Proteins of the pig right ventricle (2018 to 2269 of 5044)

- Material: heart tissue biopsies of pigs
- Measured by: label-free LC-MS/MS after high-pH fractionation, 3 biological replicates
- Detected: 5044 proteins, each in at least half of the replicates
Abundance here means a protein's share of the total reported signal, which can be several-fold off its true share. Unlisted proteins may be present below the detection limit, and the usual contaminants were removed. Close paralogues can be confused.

gene	description	amount (ppm)	seen_in
ENSSSCG00000023888	glutathione peroxidase 7	33	3/3
APP	amyloid beta A4 protein	33	3/3
POFUT1	Sus scrofa protein O-fucosyltransferase 1 (POFUT1), mRNA.	33	3/3
CCDC93	coiled-coil domain containing 93	33	3/3
LYRM1	LYR motif containing 1	33	3/3
SAE1	SUMO1 activating enzyme subunit 1	33	3/3
TUBA3	Tubulin alpha-1B chain	33	3/3
ACP6	acid phosphatase 6, lysophosphatidic	33	3/3
ENSSSCG00000030658	serpin peptidase inhibitor, clade F (alpha-2 antiplasmin, pigment epithelium derived factor), member 2	33	3/3
ITGA6	integrin, alpha 6	33	3/3
PRMT1	protein arginine methyltransferase 1	33	3/3
POLR2B	polymerase (RNA) II (DNA directed) polypeptide B, 140kDa	33	3/3
RBM4	RNA binding motif protein 4	33	3/3
ENSSSCG00000008941	MOB kinase activator 1B	33	3/3
IARS	Uncharacterized protein	33	3/3
TMX3	thioredoxin-related transmembrane protein 3	33	3/3
BLVRA	biliverdin reductase A	33	3/3
ENSSSCG00000010850	enabled homolog (Drosophila)	33	3/3
ANKS1A	ankyrin repeat and sterile alpha motif domain containing 1A	33	3/3
NEURL4	Uncharacterized protein	33	3/3
ENSSSCG00000027883		33	3/3
SMTNL2	smoothelin-like 2	33	3/3
MRPS9		33	3/3
SNAP23	synaptosomal-associated protein, 23kDa	33	3/3
ARFGAP2	Sus scrofa ADP-ribosylation factor GTPase activating protein 2 (ARFGAP2), mRNA.	32	3/3
STAT5A	Sus scrofa signal transducer and activator of transcription 5A (STAT5A), mRNA.	32	3/3
MICAL1	microtubule associated monooxygenase, calponin and LIM domain containing 1	32	3/3
ENSSSCG00000026393	mitochondrial ribosomal protein S15	32	3/3
HNMT	histamine N-methyltransferase	32	3/3
TTC38	tetratricopeptide repeat domain 38	32	3/3
USP28	ubiquitin specific peptidase 28	32	3/3
CDK5	Sus scrofa cyclin-dependent kinase 5 (LOC733700), mRNA.	32	3/3
MINDY1	family with sequence similarity 63, member A	32	3/3
RPAP1	RNA polymerase II associated protein 1	32	3/3
ENSSSCG00000015530	torsin A interacting protein 1	32	3/3
RBM8A	RNA binding motif protein 8A	32	3/3
CDC42BPB	CDC42 binding protein kinase beta (DMPK-like)	32	3/3
MTOR	Uncharacterized protein	32	3/3
COPZ1	coatomer protein complex, subunit zeta 1	32	3/3
FMOD	Fibromodulin	32	3/3
MRPL4	mitochondrial ribosomal protein L4	32	3/3
ITGAV	Sus scrofa integrin, alpha V (vitronectin receptor, alpha polypeptide, antigen CD51) (ITGAV), mRNA.	32	3/3
AGO3	argonaute RISC catalytic component 1	32	3/3
CARHSP1	calcium regulated heat stable protein 1, 24kDa	32	3/3
LARS2	Uncharacterized protein	32	3/3
ENSSSCG00000030661	Uncharacterized protein	32	3/3
AP1B1	adaptor-related protein complex 1, beta 1 subunit	32	3/3
PALM	paralemmin	32	3/3
ENSSSCG00000029399		32	3/3
PSIP1	PC4 and SFRS1 interacting protein 1	32	3/3
SEPHS1		31	3/3
UBXN1	UBX domain protein 1	31	3/3
ENSSSCG00000024776	small nuclear ribonucleoprotein polypeptide G	31	3/3
CLCC1	Uncharacterized protein	31	3/3
NUP214	nucleoporin 214kDa	31	3/3
PCBD1	pterin-4 alpha-carbinolamine dehydratase/dimerization cofactor of hepatocyte nuclear factor 1 alpha	31	3/3
ATG3	autophagy related 3	31	3/3
ENSSSCG00000021357	Uncharacterized protein	31	3/3
NMT1	N-myristoyltransferase 1	31	3/3
ENG	endoglin	31	3/3
PTDSS1	phosphatidylserine synthase 1	31	3/3
ALDH1A2	aldehyde dehydrogenase 1 family, member A2	31	3/3
ENSSSCG00000024953	mitochondrial ribosomal protein S23	31	3/3
ENSSSCG00000005135	Uncharacterized protein	31	3/3
GOLGA2	Uncharacterized protein	31	3/3
SEC24C	SEC24 family member C	31	3/3
CASP3	caspase 3, apoptosis-related cysteine peptidase	31	3/3
RAB3GAP2	RAB3 GTPase activating protein subunit 2 (non-catalytic)	31	3/3
ENSSSCG00000025997	Uncharacterized protein	31	2/3
CACNB2	calcium channel, voltage-dependent, beta 2 subunit	31	3/3
ENSSSCG00000030106	Uncharacterized protein	31	3/3
SEC61B	Sec61 beta subunit	31	3/3
FTH1	Sus scrofa ferritin, heavy polypeptide 1 (FTH1), mRNA.	31	3/3
TMEM143	transmembrane protein 143	31	3/3
IPO7	importin 7	31	3/3
PALLD	palladin, cytoskeletal associated protein	31	3/3
TATDN1	TatD DNase domain containing 1	31	3/3
MAPK3	mitogen-activated protein kinase 3	31	3/3
DDX42	DEAD (Asp-Glu-Ala-Asp) box helicase 42	31	3/3
NDUFAF5	NADH dehydrogenase (ubiquinone) complex I, assembly factor 5	31	3/3
CCDC6	coiled-coil domain containing 6	30	3/3
NPTN	neuroplastin	30	3/3
ECSIT	ECSIT signalling integrator	30	3/3
EXOC2	exocyst complex component 2	30	3/3
MYLK	myosin light chain kinase	30	3/3
CHID1	chitinase domain containing 1	30	3/3
UBA6	ubiquitin-like modifier activating enzyme 6	30	3/3
MGEA5	meningioma expressed antigen 5 (hyaluronidase)	30	3/3
TMX4	thioredoxin-related transmembrane protein 4	30	3/3
UBXN6	UBX domain protein 6	30	3/3
MRPL24	mitochondrial ribosomal protein L24	30	3/3
YME1L1	YME1-like 1 ATPase	30	3/3
LRP1	Uncharacterized protein	30	3/3
SCAMP3	secretory carrier membrane protein 3	30	3/3
LIMD1		30	3/3
ENSSSCG00000010401	Uncharacterized protein	30	3/3
FAAH	fatty acid amide hydrolase	30	3/3
ENSSSCG00000011842	Uncharacterized protein	30	3/3
IKBKB	inhibitor of kappa light polypeptide gene enhancer in B-cells, kinase beta	30	3/3
HMBS	Sus scrofa hydroxymethylbilane synthase (HMBS), mRNA.	30	3/3
EHD3	EH-domain containing 3	30	3/3
PARVB	parvin, beta	30	3/3
DDX58	Sus scrofa DEAD (Asp-Glu-Ala-Asp) box polypeptide 58 (DDX58), mRNA.	30	3/3
ENSSSCG00000004124	dystrotelin	30	3/3
ENSSSCG00000016246		30	3/3
SYNPO2	synaptopodin 2	30	3/3
FAM129B	family with sequence similarity 129, member B	30	3/3
MAT2B	methionine adenosyltransferase II, beta	30	3/3
TRA2B	transformer 2 beta homolog (Drosophila)	30	3/3
LSM3		30	3/3
VPS45	vacuolar protein sorting 45 homolog (S. cerevisiae)	29	3/3
CAMK1	calcium/calmodulin-dependent protein kinase I	29	3/3
SETBP1	SET binding protein 1	29	3/3
ENSSSCG00000008968	Uncharacterized protein	29	2/3
STX12	syntaxin 12	29	3/3
ACYP1	Sus scrofa acylphosphatase 1, erythrocyte (common) type (ACYP1), transcript variant 1, mRNA.	29	3/3
NDUFB2	NADH dehydrogenase (ubiquinone) 1 beta subcomplex, 2, 8kDa	29	3/3
ECHDC2	enoyl CoA hydratase domain containing 2	29	3/3
ENSSSCG00000010953	iron-sulfur cluster assembly 1	29	3/3
ENSSSCG00000028846		29	3/3
ENSSSCG00000021390		29	3/3
ENSSSCG00000027308	mitogen-activated protein kinase 12	29	3/3
PDPR	Uncharacterized protein	29	3/3
SNRPA1	small nuclear ribonucleoprotein polypeptide A	29	3/3
C8A	complement component 8, alpha polypeptide	29	3/3
ENSSSCG00000010389	chromosome 10 open reading frame 71	29	3/3
CD14	Sus scrofa CD14 molecule (CD14), mRNA.	29	3/3
TN-X	Sus scrofa tenascin-X (TN-X), mRNA.	29	3/3
WARS2	Uncharacterized protein	29	3/3
MRPL21	mitochondrial ribosomal protein L21	29	3/3
TIAL1		29	3/3
EMILIN2	elastin microfibril interfacer 2	29	3/3
EIF6	eukaryotic translation initiation factor 6	29	3/3
SNRNP40	small nuclear ribonucleoprotein 40kDa (U5)	29	3/3
METAP1	methionyl aminopeptidase 1	29	3/3
SRSF6	Sus scrofa serine/arginine-rich splicing factor 6 (SRSF6), mRNA.	29	3/3
DNAJC3	DnaJ (Hsp40) homolog, subfamily C, member 3	29	3/3
CRYL1	Sus scrofa CRY protein (CRY), mRNA.	29	3/3
CAPZA1	capping protein (actin filament) muscle Z-line, alpha 1	29	3/3
SCLY	selenocysteine lyase	29	3/3
NUDCD3	NudC domain containing 3	29	3/3
ENSSSCG00000015262	Uncharacterized protein	29	3/3
EML4	echinoderm microtubule associated protein like 4	29	3/3
DARS2	aspartyl-tRNA synthetase 2, mitochondrial	29	3/3
RPS6KA3	ribosomal protein S6 kinase, 90kDa, polypeptide 3	28	3/3
ENSSSCG00000009176	late endosomal/lysosomal adaptor, MAPK and MTOR activator 3	28	3/3
DUSP28	dual specificity phosphatase 28	28	3/3
PCDH7	protocadherin 7	28	3/3
ENSSSCG00000026064	LSM5 homolog, U6 small nuclear RNA associated (S. cerevisiae)	28	3/3
ENSSSCG00000000560	LYR motif containing 5	28	3/3
MPP1	membrane protein, palmitoylated 1, 55kDa	28	3/3
SAT2	Thialysine N-epsilon-acetyltransferase	28	3/3
ENSSSCG00000029795	Uncharacterized protein	28	3/3
RILPL1	Rab interacting lysosomal protein-like 1	28	3/3
FGL2	Sus scrofa fibrinogen-like 2 (FGL2), mRNA.	28	3/3
AKAP9	A kinase (PRKA) anchor protein 9	28	3/3
SLC4A1AP	solute carrier family 4 (anion exchanger), member 1, adaptor protein	28	3/3
NOMO1	Uncharacterized protein	28	3/3
COX7A2L	cytochrome c oxidase subunit VIIa polypeptide 2 like	28	3/3
ARHGEF2	Rho/Rac guanine nucleotide exchange factor (GEF) 2	28	3/3
NFIB	nuclear factor I/B	28	3/3
LAMP1	lysosomal-associated membrane protein 1	28	3/3
TCEA1	transcription elongation factor A (SII), 1	28	3/3
EIF2B2	eukaryotic translation initiation factor 2B, subunit 2 beta, 39kDa	28	3/3
BCAP29	B-cell receptor-associated protein 29	28	3/3
ENSSSCG00000017523	pyridoxamine 5-phosphate oxidase	28	3/3
MRPL18	mitochondrial ribosomal protein L18	28	3/3
MYCBP		28	3/3
HTATSF1	HIV-1 Tat specific factor 1	28	3/3
LIAS	lipoic acid synthetase	28	3/3
ECM1	extracellular matrix protein 1	27	3/3
TNS2		27	3/3
ENSA	endosulfine alpha	27	3/3
MRPL19	mitochondrial ribosomal protein L19	27	3/3
SUPV3L1	suppressor of var1, 3-like 1 (S. cerevisiae)	27	3/3
SEC23IP		27	3/3
PLCL1	phospholipase C-like 1	27	3/3
ENSSSCG00000023600	mitochondrial ribosomal protein S25	27	3/3
PML	promyelocytic leukemia	27	3/3
GIMAP4	GTPase, IMAP family member 4	27	3/3
KDELC2	KDEL (Lys-Asp-Glu-Leu) containing 2	27	3/3
DHFR	Sus scrofa dihydrofolate reductase (DHFR), mRNA.	27	3/3
PABPN1		27	3/3
ACE	Sus scrofa angiotensin I converting enzyme (peptidyl-dipeptidase A) 1 (ACE), transcript variant 2, mRNA.	27	3/3
USP47	Uncharacterized protein	27	3/3
TIMM29	chromosome 19 open reading frame 52	27	3/3
FGF1	Fibroblast growth factor 1	27	3/3
TMEM70	transmembrane protein 70	27	3/3
EWSR1	EWS RNA-binding protein 1	27	3/3
MRPL17	mitochondrial ribosomal protein L17	27	3/3
Ssc.49472	Uncharacterized protein	27	3/3
KIF13B	kinesin family member 13B	27	3/3
MCFD2	multiple coagulation factor deficiency 2	27	3/3
LACTB	lactamase, beta	27	3/3
SUN1	Uncharacterized protein	27	3/3
OLFML3	Olfactomedin-like protein 3	27	3/3
PRKAG1	Sus scrofa protein kinase, AMP-activated, gamma 1 non-catalytic subunit (PRKAG1), mRNA.	27	3/3
SNRPF	small nuclear ribonucleoprotein polypeptide F	27	3/3
RBBP9	retinoblastoma binding protein 9	27	3/3
MTHFR	Methylenetetrahydrofolate reductase	27	3/3
OSTF1	Sus scrofa osteoclast stimulating factor 1 (OSTF1), mRNA.	27	3/3
SLC25A1	solute carrier family 25 (mitochondrial carrier	27	3/3
PLOD3	procollagen-lysine, 2-oxoglutarate 5-dioxygenase 3	27	3/3
ENSSSCG00000015503	mitochondrial ribosomal protein S14	27	3/3
ENSSSCG00000025241	leucine zipper and CTNNBIP1 domain containing	27	3/3
PIGY	PIGY upstream reading frame	27	3/3
SMARCA2	SWI/SNF related, matrix associated, actin dependent regulator of chromatin, subfamily a, member 2	26	3/3
DNPH1	Uncharacterized protein	26	3/3
RGN	Sus scrofa regucalcin (senescence marker protein-30) (RGN), mRNA.	26	3/3
ENSSSCG00000002861	nudix (nucleoside diphosphate linked moiety X)-type motif 19	26	3/3
CHMP5	charged multivesicular body protein 5	26	3/3
ENSSSCG00000001066	RNA binding motif protein 24	26	3/3
PDE12	phosphodiesterase 12	26	3/3
PAK4		26	3/3
ATXN2L	ataxin 2-like	26	3/3
ENSSSCG00000023277	NADH dehydrogenase (ubiquinone) 1 alpha subcomplex, 1, 7.5kDa	26	3/3
STAU1	staufen double-stranded RNA binding protein 1	26	3/3
GORASP2	golgi reassembly stacking protein 2, 55kDa	26	3/3
CLASP2	cytoplasmic linker associated protein 2	26	3/3
EIF3M	eukaryotic translation initiation factor 3, subunit M	26	3/3
C9	complement component 9	26	3/3
MICALL1	MICAL-like 1	26	3/3
SEC13	SEC13 homolog (S. cerevisiae)	26	3/3
YIF1B	Yip1 interacting factor homolog B (S. cerevisiae)	26	3/3
DTNA	dystrobrevin, alpha	26	3/3
S100A6	S100 calcium binding protein A6	26	3/3
EPS15	epidermal growth factor receptor pathway substrate 15	26	3/3
ENSSSCG00000017796	Uncharacterized protein	26	3/3
RELA	Sus scrofa v-rel reticuloendotheliosis viral oncogene homolog A (avian) (RELA), mRNA.	26	3/3
ENSSSCG00000001010	Werner helicase interacting protein 1	26	3/3
ENSSSCG00000012796	methyl CpG binding protein 2	26	3/3
INPP4B	inositol polyphosphate-4-phosphatase, type II, 105kDa	26	3/3
DYNLT1	Sus scrofa dynein, light chain, Tctex-type 1 (DYNLT1), mRNA.	26	3/3
TMED9		26	3/3
EPB41	erythrocyte membrane protein band 4.1	26	3/3
ENSSSCG00000029603	Uncharacterized protein	26	3/3
ENSSSCG00000025396	Yes-associated protein 1	26	3/3
ENSSSCG00000005339	Uncharacterized protein	26	3/3
ENSSSCG00000030636	Uncharacterized protein	26	3/3
PRPF4B	pre-mRNA processing factor 4B	26	3/3
NUB1	negative regulator of ubiquitin-like proteins 1	26	3/3
C7H15orf38	Uncharacterized protein	26	3/3
ARMCX3	armadillo repeat containing, X-linked 3	26	3/3
MAGOH	mago-nashi homolog, proliferation-associated (Drosophila)	26	3/3
MRPS2	mitochondrial ribosomal protein S2	26	3/3
EEF2K	eukaryotic elongation factor-2 kinase	26	3/3
CDK11B		26	3/3
ENSSSCP00000028394	septin 6	26	3/3
GUK1		25	3/3
FBXO40	F-box protein 40	25	3/3
RHOT1	ras homolog family member T1	25	3/3
COLGALT1	Glycosyltransferase 25 domain containing 1	25	3/3